Title: DNA ligase 1 (LIG1) in Arabidopsis thaliana [Q42572]

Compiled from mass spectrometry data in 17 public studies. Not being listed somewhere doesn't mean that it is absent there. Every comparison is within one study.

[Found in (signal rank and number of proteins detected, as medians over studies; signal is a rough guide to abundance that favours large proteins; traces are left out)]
* mature pollen	no. 1200 of 3700 (1 study)
* whole plant	no. 2200 of 8400 (2 studies, 820 to 3600)
* embryo	no. 1100 of 1900 (1 study)
* seedling	no. 2700 of 5800 (3 studies, 2200 to 4000)
* root	no. 2800 of 6200 (4 studies, 2300 to 3800)
* leaf	no. 2500 of 3700 (1 study)
* seed	no. 4000 of 7800 (1 study)

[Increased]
* proUBQ10::sfGFP-MfnG (OMY-producing) vs wild type, in roots of 14-day-old Arabidopsis thaliana seedlings grown on MS Gelzan plates: 1.5× (n=3)
* proUBQ10::sfGFP-MfnG (OMY-producing) vs wild type, in shoots of 14-day-old Arabidopsis thaliana seedlings grown on MS Gelzan plates: 1.9× (n=3)
* nitrogen starvation vs control with nitrogen, in atg8 nine-gene mutant, in Arabidopsis thaliana plants: 7.1× (n=4)

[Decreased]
* imbibed (48 h) vs after-ripened seeds, monosomal fraction, in seeds of Arabidopsis thaliana accession Cvi-0: 1.8× (n=3)
* Cvi-0 vs Col-0, imbibed seeds, monosomal fraction, in seeds of Arabidopsis thaliana accession Cvi-0 vs seeds of Arabidopsis thaliana accession Col-0: 2.4× (n=3)
* nitrogen starvation vs control with nitrogen, in atg5 knockout, in Arabidopsis thaliana plants: 2.5× (n=4)

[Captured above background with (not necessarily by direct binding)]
* mtIF3-HA pull-down vs wild-type control pull-down, in anti-HA pull-downs from mitochondria purified from Arabidopsis thaliana: quantified only in mtIF3-HA (n=2)
* GBPL3-TurboID-3HA pull-down vs wild-type control pull-down, in streptavidin pull-downs from biotin-treated 7-day-old Arabidopsis thaliana seedlings: 2.3× (n=2)
* CHR4 pull-down vs YFP alone, in GFP-trap pull-downs from nuclei of Arabidopsis thaliana shoot tissue: 3.7× (n=3)